**Glycine max LOC100809006 Band 7 domain-containing protein [C6TMQ6]**

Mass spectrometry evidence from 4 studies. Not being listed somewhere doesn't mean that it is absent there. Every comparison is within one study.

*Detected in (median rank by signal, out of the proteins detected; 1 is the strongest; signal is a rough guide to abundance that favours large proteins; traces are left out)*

* radicle | rank 480 of 3100 (1 study)
* alternative protein food | rank 1200 of 4300 (1 study)
* leaf | rank 1600 of 4500 (2 studies, 1000 to 2100)